# Canis lupus SH3BGRL3 – SH3 domain binding glutamate rich protein like 3

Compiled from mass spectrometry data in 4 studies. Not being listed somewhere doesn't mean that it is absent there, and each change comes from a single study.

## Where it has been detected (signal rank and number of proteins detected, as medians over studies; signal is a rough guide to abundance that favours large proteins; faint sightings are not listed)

- endothelial colony-forming cells: no. 280 of 7200 (1 study)
- mammary tumor: no. 250 of 2000 (1 study)
- cerebrospinal fluid: no. 290 of 1000 (1 study)

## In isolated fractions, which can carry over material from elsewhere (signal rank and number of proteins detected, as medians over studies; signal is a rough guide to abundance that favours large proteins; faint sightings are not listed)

- cecum, mucus: no. 230 of 2700 (1 study)
- distal colon, mucus: no. 270 of 3600 (1 study)
- duodenum, mucus: no. 320 of 3300 (1 study)
- ileum, mucus: no. 470 of 3100 (1 study)
- proximal colon, mucus: no. 530 of 3200 (1 study)
- jejunum, mucus: no. 690 of 3500 (1 study)

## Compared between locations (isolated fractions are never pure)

- pooled cerebrospinal fluid from dogs | SEC fraction 3 vs SEC fraction 5 | quantified only in SEC fraction 3 (n=3)